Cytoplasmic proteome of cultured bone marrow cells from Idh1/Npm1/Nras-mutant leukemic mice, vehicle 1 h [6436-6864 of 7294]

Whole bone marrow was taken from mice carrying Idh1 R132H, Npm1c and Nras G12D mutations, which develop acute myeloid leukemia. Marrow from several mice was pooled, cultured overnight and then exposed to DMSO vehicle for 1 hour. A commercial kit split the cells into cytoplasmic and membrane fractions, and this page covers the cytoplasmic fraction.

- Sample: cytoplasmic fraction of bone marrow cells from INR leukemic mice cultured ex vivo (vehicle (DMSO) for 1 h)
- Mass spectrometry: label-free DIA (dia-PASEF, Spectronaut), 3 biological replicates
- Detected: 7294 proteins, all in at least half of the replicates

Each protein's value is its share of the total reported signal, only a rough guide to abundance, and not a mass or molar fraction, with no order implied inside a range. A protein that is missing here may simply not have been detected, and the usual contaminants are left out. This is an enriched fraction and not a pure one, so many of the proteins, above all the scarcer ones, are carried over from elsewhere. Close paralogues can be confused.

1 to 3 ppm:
Gene name	Protein	Annotated in
Abcb7	Iron-sulfur clusters transporter ABCB7, mitochondrial	mitochondrion
Abcc4	ATP-binding cassette sub-family C member 4	basolateral cell membrane and apical cell membrane
Abhd10	Palmitoyl-protein thioesterase ABHD10, mitochondrial	mitochondrion
Abtb2	Ankyrin repeat and BTB/POZ domain-containing protein 2	
Acad8	Isobutyryl-CoA dehydrogenase, mitochondrial	mitochondrion
Acadsb	Short/branched chain specific acyl-CoA dehydrogenase, mitochondrial	mitochondrion
Acod1	Cis-aconitate decarboxylase	mitochondrion
Acox1	Peroxisomal acyl-coenzyme A oxidase 1	peroxisome
Acsf3	Malonate--CoA ligase ACSF3, mitochondrial	mitochondrion
Acsl3	Fatty acid CoA ligase Acsl3	mitochondrion and peroxisome
Adnp2	Activity-dependent neuroprotector homeobox protein 2	nucleus
Afap1	Actin filament-associated protein 1	cytoplasm and cytoskeleton
Afg3l2	Mitochondrial inner membrane m-AAA protease component AFG3L2	mitochondrion
Agk	Acylglycerol kinase, mitochondrial	mitochondrion
Ago4	Protein argonaute-4	cytoplasm and p-body
Agpat5	1-acyl-sn-glycerol-3-phosphate acyltransferase epsilon	endoplasmic reticulum and nucleus
Alas1	5-aminolevulinate synthase, non-specific, mitochondrial	mitochondrion
Aldh4a1	Delta-1-pyrroline-5-carboxylate dehydrogenase, mitochondrial	mitochondrion
Alg2	Alpha-1,3/1,6-mannosyltransferase ALG2	endoplasmic reticulum
Alox15	Polyunsaturated fatty acid lipoxygenase ALOX15	cytoplasm and cytosol
Amot	Angiomotin	cell junction and tight junction
Ankle1	Ankyrin repeat and LEM domain-containing protein 1	cytoplasm and nucleus
Antxr2	Anthrax toxin receptor 2	membrane
Apc	Adenomatous polyposis coli protein	cell junction and adherens junction
Apool	MICOS complex subunit Mic27	mitochondrion
Arap3	Arf-GAP with Rho-GAP domain, ANK repeat and PH domain-containing protein 3	cytoplasm and cell membrane
Arfgef3	Brefeldin A-inhibited guanine nucleotide-exchange protein 3	cytoplasmic vesicle and secretory vesicle
Arhgap22	Rho GTPase-activating protein 22	cytoplasm and nucleus
Arhgap5	Rho GTPase-activating protein 5	cytoplasm and cell membrane
Arln	Sarcoplasmic/endoplasmic reticulum calcium ATPase regulator ARLN	endoplasmic reticulum
Armc10	Armadillo repeat-containing protein 10	endoplasmic reticulum and mitochondrion
Atad3a	ATPase family AAA domain-containing protein 3A	mitochondrion
Atf3	Cyclic AMP-dependent transcription factor ATF-3	nucleus
Atg14	Beclin 1-associated autophagy-related key regulator	cytoplasm and endoplasmic reticulum
Atp11c	Phospholipid-transporting ATPase 11C	cell membrane and endoplasmic reticulum
Atp13a1	Endoplasmic reticulum transmembrane helix translocase	endoplasmic reticulum
Atp13a3	Polyamine-transporting ATPase 13A3	recycling endosome membrane and early endosome membrane
Atrn	Attractin	cell membrane
Bet1l	BET1-like protein	Golgi
Btd	Biotinidase	secreted and extracellular space
Calcrl	Calcitonin gene-related peptide type 1 receptor	cell membrane
Camta2	Calmodulin-binding transcription activator 2	nucleus
Caskin2	Caskin-2	cytoplasm
Cass4	Cas scaffolding protein family member 4	cytoplasm and cytoskeleton
Ccdc134	Coiled-coil domain-containing protein 134	endoplasmic reticulum and secreted
Ccdc15	Coiled-coil domain-containing protein 15	cytoplasm and cytoskeleton
Ccdc47	PAT complex subunit CCDC47	endoplasmic reticulum and rough endoplasmic reticulum membrane
Ccnc	Cyclin-C	nucleus
Ccnt2	Cyclin-T2	cytoplasm and perinuclear region
Cd200r1	Cell surface glycoprotein CD200 receptor 1	cell membrane
Cd300ld3	CMRF35-like molecule 3	cell membrane and early endosome
Cd81	CD81 antigen	cell membrane and basolateral cell membrane
Cd9	CD9 antigen	cell membrane and membrane
Cds2	Phosphatidate cytidylyltransferase 2	endoplasmic reticulum
Cenpb	Major centromere autoantigen B	nucleus and chromosome
Cenpk	Centromere protein K	nucleus and chromosome
Cenpx	Centromere protein X	nucleus and chromosome
Cep135	Centrosomal protein of 135 kDa	cytoplasm and cytoskeleton
Cep68	Centrosomal protein of 68 kDa	cytoplasm and cytoskeleton
Cerk	Ceramide kinase	cytoplasm and cell membrane
Ces1c	Carboxylesterase 1C	endoplasmic reticulum
Cgnl1	Cingulin-like protein 1	cell junction and tight junction
Chchd4	Mitochondrial intermembrane space import and assembly protein 40	mitochondrion
Chchd7	Coiled-coil-helix-coiled-coil-helix domain-containing protein 7	mitochondrion
Chd5	Chromodomain-helicase-DNA-binding protein 5	nucleus and chromosome
Chid1	Chitinase domain-containing protein 1	secreted and lysosome
Cisd1	CDGSH iron-sulfur domain-containing protein 1	mitochondrion
Clcn5	H(+)/Cl(-) exchange transporter 5	Golgi and endosome membrane
Clec4d	C-type lectin domain family 4 member D	cell membrane
Clec6a	C-type lectin domain family 6 member A	cell membrane
Clec7a	C-type lectin domain family 7 member A	cell membrane
Clpx	ATP-dependent clpX-like chaperone, mitochondrial	mitochondrion
Cnnm3	Metal transporter CNNM3	cell membrane
Col11a1	Collagen alpha-1(XI) chain	secreted and extracellular space
Col11a2	Collagen alpha-2(XI) chain	secreted and extracellular space
Coprs	Coordinator of PRMT5 and differentiation stimulator	nucleus
Cry2	Cryptochrome-2	cytoplasm and nucleus
Ctcf	Transcriptional repressor CTCF	nucleus and nucleoplasm
Ctla2b	Protein CTLA-2-beta	
Ctnnbip1	Beta-catenin-interacting protein 1	cytoplasm and nucleus
Cyp20a1	Cytochrome P450 20A1	membrane
Dap3	Small ribosomal subunit protein mS29	mitochondrion
Dcakd	Dephospho-CoA kinase domain-containing protein	
Dcn	Decorin	secreted and extracellular space
Ddrgk1	DDRGK domain-containing protein 1	endoplasmic reticulum
Dennd1b	DENN domain-containing protein 1B	cytoplasm and cytosol
Dhcr7	7-dehydrocholesterol reductase	endoplasmic reticulum
Dhrs7b	Dehydrogenase/reductase SDR family member 7B	endoplasmic reticulum
Dhx33	ATP-dependent RNA helicase DHX33	nucleus and nucleolus
Dnaaf2	Protein kintoun	cytoplasm and dynein axonemal particle
Dnaja3	DnaJ homolog subfamily A member 3, mitochondrial	mitochondrion and cytoplasm
Dnajc5	DnaJ homolog subfamily C member 5	cytoplasm and cytosol
Donson	Protein downstream neighbor of Son	nucleus
Dusp22	Dual specificity protein phosphatase 22	cytoplasm
Dync2h1	Cytoplasmic dynein 2 heavy chain 1	cytoplasm and cytoskeleton
Edem3	ER degradation-enhancing alpha-mannosidase-like protein 3	endoplasmic reticulum
Elf2	ETS-related transcription factor Elf-2	nucleus
Emc4	ER membrane protein complex subunit 4	endoplasmic reticulum
Entpd5	Ectonucleoside triphosphate diphosphohydrolase 5	endoplasmic reticulum and secreted
Erf	ETS domain-containing transcription factor ERF	nucleus
Erg28	Ergosterol biosynthetic protein 28 homolog	endoplasmic reticulum
Ergic3	Endoplasmic reticulum-Golgi intermediate compartment protein 3	endoplasmic reticulum and Golgi
Ermp1	Endoplasmic reticulum metallopeptidase 1	endoplasmic reticulum
Faap24	Fanconi anemia core complex-associated protein 24	nucleus
Fads2	Acyl-CoA 6-desaturase	endoplasmic reticulum
Faf2	FAS-associated factor 2	cytoplasm and lipid droplet
Fam13b	Protein FAM13B	
Fam193b	Protein FAM193B	cytoplasm and nucleus
Fam221a	Protein FAM221A	
Fas	Tumor necrosis factor receptor superfamily member 6	cell membrane and membrane raft
Fblim1	Filamin-binding LIM protein 1	cell junction and focal adhesion
Fbxw2	F-box/WD repeat-containing protein 2	
Fcgr1	High affinity immunoglobulin gamma Fc receptor I	cell membrane
Fdxr	NADPH:adrenodoxin oxidoreductase, mitochondrial	mitochondrion
Fech	Ferrochelatase, mitochondrial	mitochondrion
Fgd6	FYVE, RhoGEF and PH domain-containing protein 6	cytoplasm and cytoskeleton
Fhl1	Four and a half LIM domains protein 1	cytoplasm and nucleus
Flywch1	FLYWCH-type zinc finger-containing protein 1	nucleus and chromosome
Fosl1	Fos-related antigen 1	nucleus
Foxo1	Forkhead box protein O1	cytoplasm and nucleus
Fscn1	Fascin	cytoplasm and cytosol
Fsd1l	FSD1-like protein	
Fundc2	FUN14 domain-containing protein 2	mitochondrion and nucleus
Fut8	Alpha-(1,6)-fucosyltransferase	Golgi
Gadd45gip1	Large ribosomal subunit protein mL64	mitochondrion and nucleus
Galnt17	Polypeptide N-acetylgalactosaminyltransferase 17	Golgi
Gcat	2-amino-3-ketobutyrate coenzyme A ligase, mitochondrial	mitochondrion and nucleus
Gfod2	Glucose-fructose oxidoreductase domain-containing protein 2	secreted and extracellular space
Ghitm	Growth hormone-inducible transmembrane protein	mitochondrion
Gle1	mRNA export factor GLE1	nucleus and cytoplasm
Gna11	Guanine nucleotide-binding protein subunit alpha-11	cell membrane and cytoplasm
Gnb1l	Guanine nucleotide-binding protein subunit beta-like protein 1	cytoplasm and nucleus
Golim4	Golgi integral membrane protein 4	Golgi and endosome membrane
Gosr1	Golgi SNAP receptor complex member 1	Golgi
Gpaa1	GPI-anchor transamidase component GPAA1	endoplasmic reticulum
Gpatch3	G patch domain-containing protein 3	nucleus and cytoplasm
Gpr108	Protein GPR108	Golgi
Gxylt1	Glucoside xylosyltransferase 1	membrane
Gzmb	Granzyme B(G,H)	secreted and cytolytic granule
Gzmc	Granzyme C	cytolytic granule
Gzmd	Granzyme D	cytolytic granule
Hacd3	Very-long-chain (3R)-3-hydroxyacyl-CoA dehydratase 3	endoplasmic reticulum
Hexd	Hexosaminidase D	cytoplasm and nucleus
Hipk1	Homeodomain-interacting protein kinase 1	nucleus and cytoplasm
Hmgcr	3-hydroxy-3-methylglutaryl-coenzyme A reductase	endoplasmic reticulum and peroxisome
Hoxb6	Homeobox protein Hox-B6	nucleus
Hoxb8	Homeobox protein Hox-B8	nucleus
Hrob	Homologous recombination OB-fold protein	nucleus and chromosome
Hs2st1	Heparan sulfate 2-O-sulfotransferase 1	Golgi
Hscb	Iron-sulfur cluster co-chaperone protein HscB	cytoplasm and mitochondrion
Hsh2d	Hematopoietic SH2 domain-containing protein	cytoplasm and mitochondrion
Hspb1	Heat shock protein beta-1	cytoplasm and nucleus
Ice2	Little elongation complex subunit 2	nucleus
Igf2bp2	Insulin-like growth factor 2 mRNA-binding protein 2	nucleus and cytoplasm
Igtp	Immunity-related GTPase family M protein 3	endoplasmic reticulum and cytoplasmic vesicle membrane
Iigp1	Interferon-inducible GTPase 1	cytoplasm and nucleus
Ing2	Inhibitor of growth protein 2	nucleus
Inpp5a	Inositol polyphosphate-5-phosphatase A	cell membrane and cell projection
Ipp	Actin-binding protein IPP	cytoplasm and cytoskeleton
Iqce	IQ domain-containing protein E	cell projection and cilium membrane
Irs2	Insulin receptor substrate 2	cytoplasm and cytosol
Itgb2l	Integrin beta-2-like protein	cell membrane
Itm2c	Integral membrane protein 2C	lysosome and cell membrane
Jade1	Protein Jade-1	nucleus and chromosome
Jph2	Junctophilin-2	cell membrane and sarcoplasmic reticulum membrane
Kank2	KN motif and ankyrin repeat domain-containing protein 2	cytoplasm and mitochondrion
Kat6b	Histone acetyltransferase KAT6B	nucleus
Kdm7a	Lysine-specific demethylase 7A	nucleus
Kiaa2013	Uncharacterized protein KIAA2013	membrane
Kics2	KICSTOR subunit 2	lysosome
Klhl18	Kelch-like protein 18	
Klhl2	Kelch-like protein 2	cytoplasm and cytoskeleton
Klhl28	Kelch-like protein 28	
Klhl7	Kelch-like protein 7	nucleus and cytoplasm
Kmt2c	Histone-lysine N-methyltransferase 2C	nucleus
Kmt5a	N-lysine methyltransferase KMT5A	nucleus and chromosome
Lair1	Leukocyte-associated immunoglobulin-like receptor 1	cell membrane
Lemd2	LEM domain-containing protein 2	nucleus and cytoplasm
Lins1	Protein Lines homolog 1	
Lnpk	Endoplasmic reticulum junction formation protein lunapark	endoplasmic reticulum
Lpcat2	Lysophosphatidylcholine acyltransferase 2	endoplasmic reticulum and Golgi
Ly9	T-lymphocyte surface antigen Ly-9	membrane and cell membrane
Mag	Myelin-associated glycoprotein	cell membrane and membrane raft
Maml1	Mastermind-like protein 1	nucleus
Map7	Ensconsin	cytoplasm and perinuclear region
Marchf5	E3 ubiquitin-protein ligase MARCHF5	mitochondrion and endoplasmic reticulum
Mars2	Methionine--tRNA ligase, mitochondrial	mitochondrion
Mboat7	Membrane-bound acylglycerophosphatidylinositol O-acyltransferase MBOAT7	endoplasmic reticulum
Mccc1	Methylcrotonoyl-CoA carboxylase subunit alpha, mitochondrial	mitochondrion
Mcee	Methylmalonyl-CoA epimerase, mitochondrial	mitochondrion
Mcf2l	Guanine nucleotide exchange factor DBS	cytoplasm and cell membrane
Mdm4	Protein Mdm4	nucleus
Mecom	Histone-lysine N-methyltransferase MECOM	nucleus and cytoplasm
Mecr	Enoyl-[acyl-carrier-protein] reductase, mitochondrial	mitochondrion
Med9	Mediator of RNA polymerase II transcription subunit 9	nucleus
Mettl22	Methyltransferase-like protein 22	nucleus
Mff	Mitochondrial fission factor	mitochondrion and peroxisome
Mgat1	Alpha-1,3-mannosyl-glycoprotein 2-beta-N-acetylglucosaminyltransferase	Golgi and cytoplasm
Mis18bp1	Mis18-binding protein 1	nucleus and chromosome
Mldhr	PTEN upstream open reading frame MP31	mitochondrion
Mllt10	Protein AF-10	nucleus
Mmachc	Cyanocobalamin reductase / alkylcobalamin dealkylase	cytoplasm and cytosol
Mns1	Meiosis-specific nuclear structural protein 1	nucleus and cytoplasm
Mocs1	Molybdenum cofactor biosynthesis protein 1	
Mphosph8	M-phase phosphoprotein 8	nucleus and chromosome
Mpnd	MPN domain-containing protein	
Mrpl1	Large ribosomal subunit protein uL1m	mitochondrion
Mrpl19	Large ribosomal subunit protein bL19m	mitochondrion
Mrpl21	Large ribosomal subunit protein bL21m	mitochondrion
Mrpl22	Large ribosomal subunit protein uL22m	mitochondrion
Mrpl23	Large ribosomal subunit protein uL23m	mitochondrion
Mrpl28	Large ribosomal subunit protein bL28m	mitochondrion
Mrpl38	Large ribosomal subunit protein mL38	mitochondrion
Mrpl39	Large ribosomal subunit protein mL39	mitochondrion
Mrpl4	Large ribosomal subunit protein uL4m	mitochondrion
Mrpl49	Large ribosomal subunit protein mL49	mitochondrion
Mrpl53	Large ribosomal subunit protein mL53	mitochondrion
Mrps2	Small ribosomal subunit protein uS2m	mitochondrion
Mrps22	Small ribosomal subunit protein mS22	mitochondrion
Mrps5	Small ribosomal subunit protein uS5m	mitochondrion
Mtch1	Mitochondrial carrier homolog 1	mitochondrion
Mtf1	Metal regulatory transcription factor 1	nucleus and cytoplasm
Mtx2	Metaxin-2	mitochondrion
Mug1	Murinoglobulin-1	secreted
Nacc2	Nucleus accumbens-associated protein 2	nucleus
Ncam1	Neural cell adhesion molecule 1	cell membrane
Ndc1	Nucleoporin NDC1	nucleus and nuclear pore complex
Ndufa12	NADH dehydrogenase [ubiquinone] 1 alpha subcomplex subunit 12	mitochondrion
Ndufa5	NADH dehydrogenase [ubiquinone] 1 alpha subcomplex subunit 5	mitochondrion
Ndufaf2	NADH dehydrogenase [ubiquinone] 1 alpha subcomplex assembly factor 2	mitochondrion
Ndufaf3	NADH dehydrogenase [ubiquinone] 1 alpha subcomplex assembly factor 3	nucleus and mitochondrion
Ndufaf7	Protein arginine methyltransferase NDUFAF7, mitochondrial	mitochondrion
Ndufb8	NADH dehydrogenase [ubiquinone] 1 beta subcomplex subunit 8, mitochondrial	mitochondrion
Ndufb9	NADH dehydrogenase [ubiquinone] 1 beta subcomplex subunit 9	mitochondrion
Ndufc2	NADH dehydrogenase [ubiquinone] 1 subunit C2	mitochondrion
Ndufs4	NADH dehydrogenase [ubiquinone] iron-sulfur protein 4, mitochondrial	mitochondrion
Neil3	Endonuclease 8-like 3	nucleus and chromosome
Nfat5	Nuclear factor of activated T-cells 5	nucleus and cytoplasm
Nfe2	Transcription factor NF-E2 45 kDa subunit	nucleus and pml body
Nfix	Nuclear factor 1 X-type	nucleus
Nfs1	Cysteine desulfurase	mitochondrion
Nlrc5	Protein NLRC5	cytoplasm
Nprl2	GATOR1 complex protein NPRL2	lysosome
Nsd1	Histone-lysine N-methyltransferase, H3 lysine-36 specific	nucleus and chromosome
Ntaq1	Protein N-terminal glutamine amidohydrolase	cytoplasm and cytosol
Nudt12	NAD-capped RNA hydrolase NUDT12	cytoplasm and peroxisome
Nudt13	NAD(P)H pyrophosphatase NUDT13, mitochondrial	mitochondrion
Ofd1	Centriole and centriolar satellite protein OFD1	cytoplasm and cytoskeleton
Optn	Optineurin	cytoplasm and perinuclear region
Orm1	Alpha-1-acid glycoprotein 1	secreted
Otud3	OTU domain-containing protein 3	cytoplasm and nucleus
Oxsm	3-oxoacyl-[acyl-carrier-protein] synthase, mitochondrial	mitochondrion
Pakap	PALM2-AKAP2 fusion protein	apical cell membrane
Parl	Presenilin-associated rhomboid-like protein, mitochondrial	mitochondrion and nucleus
Pbxip1	Pre-B-cell leukemia transcription factor-interacting protein 1	cytoplasm and cytoskeleton
Pclaf	PCNA-associated factor	nucleus and cytoplasm
Pcyox1l	Prenylcysteine oxidase 1-like	secreted
Pdk1	[Pyruvate dehydrogenase (acetyl-transferring)] kinase isozyme 1, mitochondrial	mitochondrion
Pdk3	[Pyruvate dehydrogenase (acetyl-transferring)] kinase isozyme 3, mitochondrial	mitochondrion
Pdp1	[Pyruvate dehydrogenase [acetyl-transferring]]-phosphatase 1, mitochondrial	mitochondrion
Pdss2	All trans-polyprenyl-diphosphate synthase PDSS2	mitochondrion
Pdzd8	PDZ domain-containing protein 8	endoplasmic reticulum
Per1	Period circadian protein homolog 1	nucleus and cytoplasm
Pex14	Peroxisomal membrane protein PEX14	peroxisome
Pfkfb1	6-phosphofructo-2-kinase/fructose-2,6-bisphosphatase 1	
Pfn2	Profilin-2	cytoplasm and cytoskeleton
Pgs1	CDP-diacylglycerol--glycerol-3-phosphate 3-phosphatidyltransferase, mitochondrial	mitochondrion
Phc3	Polyhomeotic-like protein 3	nucleus
Phf19	PHD finger protein 19	nucleus
Phf20	PHD finger protein 20	nucleus
Phka1	Phosphorylase b kinase regulatory subunit alpha, skeletal muscle isoform	cell membrane
Phlda3	Pleckstrin homology-like domain family A member 3	cytoplasm and membrane
Pid1	PTB-containing, cubilin and LRP1-interacting protein	cytoplasm
Pkig	cAMP-dependent protein kinase inhibitor gamma	
Pknox1	Homeobox protein PKNOX1	nucleus
Pla2g6	85/88 kDa calcium-independent phospholipase A2	cytoplasm and cell membrane
Plekha7	Pleckstrin homology domain-containing family A member 7	cell junction and adherens junction
Plekhm3	Pleckstrin homology domain-containing family M member 3	cytoplasm and Golgi
Polh	DNA polymerase eta	nucleus
Pon2	Serum paraoxonase/arylesterase 2	membrane
Pon3	Serum paraoxonase/lactonase 3	secreted and extracellular space
Ppard	Peroxisome proliferator-activated receptor delta	nucleus
Pphln1	Periphilin-1	nucleus and cytoplasm
Ppm1d	Protein phosphatase 1D	nucleus and cytoplasm
Prdm10	PR domain zinc finger protein 10	nucleus
Prelid3b	PRELI domain containing protein 3B	
Procr	Endothelial protein C receptor	membrane
Ptov1	Prostate tumor-overexpressed gene 1 protein homolog	cytoplasm and nucleus
Ptpmt1	Phosphatidylglycerophosphatase and protein-tyrosine phosphatase 1	mitochondrion
Ptpn21	Tyrosine-protein phosphatase non-receptor type 21	cytoplasm and cytoskeleton
Q9CQ90	Uncharacterized protein C9orf85 homolog	
Rab40c	Ras-related protein Rab-40C	cell membrane and cytoplasm
Rab6b	Ras-related protein Rab-6B	Golgi and endoplasmic reticulum
Ranbp6	Ran-binding protein 6	cytoplasm and nucleus
Rap2a	Ras-related protein Rap-2a	midbody and cell projection
Rara	Retinoic acid receptor alpha	nucleus and cytoplasm
Rasal1	RasGAP-activating-like protein 1	
Rbbp8	DNA endonuclease RBBP8	nucleus and chromosome
Rbm12b1	RNA-binding protein 12B-A	
Rbm41	RNA-binding protein 41	
Rbpms	RNA-binding protein with multiple splicing	nucleus and cytoplasm
Rc3h2	Roquin-2	cytoplasm and p-body
Rcan3	Calcipressin-3	
Rdh14	Retinol dehydrogenase 14	
Retreg3	Reticulophagy regulator 3	endoplasmic reticulum
Rfx7	DNA-binding protein RFX7	nucleus
Rgs12	Regulator of G-protein signaling 12	nucleus and cytoplasm
Rhot1	Mitochondrial Rho GTPase 1	mitochondrion
Rilpl1	RILP-like protein 1	cytoplasm and cytosol
Rinl	Ras and Rab interactor-like protein	cell projection and ruffle
Rnf166	E3 ubiquitin-protein ligase RNF166	cytoplasm
Rnf41	E3 ubiquitin-protein ligase NRDP1	
Rnf8	E3 ubiquitin-protein ligase RNF8	nucleus and cytoplasm
Rubcnl	Protein associated with UVRAG as autophagy enhancer	cytoplasmic vesicle and autophagosome membrane
Rundc1	RUN domain-containing protein 1	
Satb1	DNA-binding protein SATB1	nucleus and pml body
Sav1	Protein salvador homolog 1	nucleus and cytoplasm
Scai	Protein SCAI	membrane and nucleus
Sdf2	Stromal cell-derived factor 2	secreted
Sdhd	Succinate dehydrogenase [ubiquinone] cytochrome b small subunit, mitochondrial	mitochondrion
Sec62	Translocation protein SEC62	endoplasmic reticulum
Sel1l	Protein sel-1 homolog 1	endoplasmic reticulum
Selenoi	Ethanolaminephosphotransferase 1	endoplasmic reticulum
Selenok	Selenoprotein K	endoplasmic reticulum and cell membrane
Senp5	Sentrin-specific protease 5	nucleus and nucleolus
Serinc3	Serine incorporator 3	cell membrane and Golgi
Serpini1	Neuroserpin	secreted and cytoplasmic vesicle
Sesn1	Sestrin-1	nucleus and cytoplasm
Sfi1	Protein SFI1 homolog	cytoplasm and cytoskeleton
Shld2	Shieldin complex subunit 2	chromosome
Sigmar1	Sigma non-opioid intracellular receptor 1	nucleus and cytoplasmic vesicle
Sipa1l2	Signal-induced proliferation-associated 1-like protein 2	
Skil	Ski-like protein	
Slc12a9	Solute carrier family 12 member 9	cell membrane and lysosome
Slc25a10	Mitochondrial dicarboxylate carrier	mitochondrion
Slc26a2	Sulfate transporter	cell membrane and apical cell membrane
Slc30a6	Zinc transporter 6	Golgi
Slc39a6	Zinc transporter ZIP6	cell membrane and cell projection
Slc39a7	Zinc transporter SLC39A7	endoplasmic reticulum and Golgi
Slc43a2	Large neutral amino acids transporter small subunit 4	cell membrane and basolateral cell membrane
Slc4a1	Band 3 anion transport protein	cell membrane and basolateral cell membrane
Slc9a1	Sodium/hydrogen exchanger 1	cell membrane and basolateral cell membrane
Smpd2	Sphingomyelin phosphodiesterase 2	cell membrane
Snapc2	snRNA-activating protein complex subunit 2	nucleus
Snrnp48	U11/U12 small nuclear ribonucleoprotein 48 kDa protein	nucleus
Soat1	Sterol O-acyltransferase 1	endoplasmic reticulum
Spag1	Sperm-associated antigen 1	cytoplasm and dynein axonemal particle
Spata2l	Spermatogenesis-associated protein 2-like protein	
Sqle	Squalene monooxygenase	microsome membrane and endoplasmic reticulum
Srebf2	Sterol regulatory element-binding protein 2	endoplasmic reticulum and Golgi
Srfbp1	Serum response factor-binding protein 1	cytoplasm and perinuclear region
St8sia4	CMP-N-acetylneuraminate-poly-alpha-2,8-sialyltransferase	Golgi and secreted
Stard3nl	STARD3 N-terminal-like protein	late endosome membrane
Stx16	Syntaxin-16	Golgi
Supv3l1	ATP-dependent RNA helicase SUPV3L1, mitochondrial	nucleus and mitochondrion
Syce2	Synaptonemal complex central element protein 2	nucleus and chromosome
Syngr1	Synaptogyrin-1	cytoplasmic vesicle and secretory vesicle
Tacc2	Transforming acidic coiled-coil-containing protein 2	cytoplasm and nucleus
Taf1a	TATA box-binding protein-associated factor RNA polymerase I subunit A	nucleus and nucleolus
Tal1	T-cell acute lymphocytic leukemia protein 1 homolog	nucleus
Talpid3	Protein TALPID3	cytoplasm and cytoskeleton
Tasp1	Threonine aspartase 1	
Tatdn3	Putative deoxyribonuclease TATDN3	nucleus
Tbc1d31	TBC1 domain family member 31	cytoplasm and cytoskeleton
Tbl2	Transducin beta-like protein 2	
Terf2ip	Telomeric repeat-binding factor 2-interacting protein 1	nucleus and cytoplasm
Tespa1	Protein TESPA1	cytoplasm and endoplasmic reticulum
Tgfbr1	TGF-beta receptor type-1	cell membrane and cell junction
Them6	Protein THEM6	secreted
Timm23	Mitochondrial import inner membrane translocase subunit Tim23	mitochondrion
Timm50	Mitochondrial import inner membrane translocase subunit TIM50	mitochondrion
Tlr7	Toll-like receptor 7	endosome membrane and endoplasmic reticulum
Tmem106b	Transmembrane protein 106B	late endosome membrane and lysosome
Tmem109	Voltage-gated monoatomic cation channel TMEM109	nucleus and endoplasmic reticulum
Tmem11	Transmembrane protein 11, mitochondrial	mitochondrion
Tmem165	Putative divalent cation/proton antiporter TMEM165	Golgi
Tmem214	Transmembrane protein 214	endoplasmic reticulum
Tmem254	Transmembrane protein 254	membrane
Tmem87a	Transmembrane protein 87A	cell membrane and Golgi
Tmx2	Thioredoxin-related transmembrane protein 2	endoplasmic reticulum and mitochondrion
Tnnc1	Troponin C, slow skeletal and cardiac muscles	
Tomm40	Mitochondrial import receptor subunit TOM40 homolog	mitochondrion
Tpcn1	Two pore calcium channel protein 1	lysosome and endosome membrane
Traf3ip2	E3 ubiquitin ligase TRAF3IP2	
Tram1	Translocating chain-associated membrane protein 1	endoplasmic reticulum
Trim35	E3 ubiquitin-protein ligase TRIM35	cytoplasm and nucleus
Trmt10a	tRNA methyltransferase 10 homolog A	nucleus and nucleolus
Trmt12	tRNA wybutosine-synthesizing protein 2 homolog	
Ttc7b	Tetratricopeptide repeat protein 7B	cytoplasm and cytosol
Ttf1	Transcription termination factor 1	nucleus and nucleolus
Ttyh3	Protein tweety homolog 3	cell membrane
Tubal3	Tubulin alpha chain-like 3	cytoplasm and cytoskeleton
Txndc15	Thioredoxin domain-containing protein 15	cell projection and cilium membrane
Txndc16	Thioredoxin domain-containing protein 16	secreted and endoplasmic reticulum
Ubl3	Ubiquitin-like protein 3	cell membrane
Unc50	Protein unc-50 homolog	nucleus and Golgi
Upp1	Uridine phosphorylase 1	
Uqcrb	Cytochrome b-c1 complex subunit 7	mitochondrion
Use1	Vesicle transport protein USE1	endoplasmic reticulum
Vamp4	Vesicle-associated membrane protein 4	Golgi
Vps54	Vacuolar protein sorting-associated protein 54	Golgi and membrane
Vwa8	von Willebrand factor A domain-containing protein 8	mitochondrion
Wdr20	WD repeat-containing protein 20	cytoplasm and nucleus
Wdr53	WD repeat-containing protein 53	
Wwox	WW domain-containing oxidoreductase	cytoplasm and nucleus
Yif1a	Protein YIF1A	endoplasmic reticulum and Golgi
Yipf6	Protein YIPF6	Golgi
Zbtb11	Zinc finger and BTB domain-containing protein 11	nucleus and nucleolus
Zc3h10	Zinc finger CCCH domain-containing protein 10	nucleus
Zc3h8	Zinc finger CCCH domain-containing protein 8	nucleus
Zdhhc17	Palmitoyltransferase ZDHHC17	Golgi and cytoplasmic vesicle membrane
Zeb1	Zinc finger E-box-binding homeobox 1	nucleus
Zfand2a	AN1-type zinc finger protein 2A	cytoplasm and nucleus
Zfyve21	Zinc finger FYVE domain-containing protein 21	cell junction and focal adhesion
Zkscan1	Zinc finger protein with KRAB and SCAN domains 1	nucleus
Zmynd19	Zinc finger MYND domain-containing protein 19	cytoplasm and cell membrane
Znf276	Zinc finger protein 276	nucleus and chromosome
Znf280c	Zinc finger protein 280C	nucleus
Znf318	Zinc finger protein 318	nucleus
Znf428	Zinc finger protein 428	
Znf431	Zinc finger protein 431	nucleus
Znf526	Zinc finger protein 526	nucleus
Znf668	Zinc finger protein 668	nucleus
Znf703	Zinc finger protein 703	nucleus and cytoplasm
Zranb3	DNA annealing helicase and endonuclease ZRANB3	nucleus and chromosome
Zrsr2	U2 small nuclear ribonucleoprotein auxiliary factor 35 kDa subunit-related protein 2	nucleus
Zscan26	Zinc finger and SCAN domain-containing protein 26	nucleus
Zup1	Zinc finger-containing ubiquitin peptidase 1	cytoplasm and nucleus
Zzz3	ZZ-type zinc finger-containing protein 3	nucleus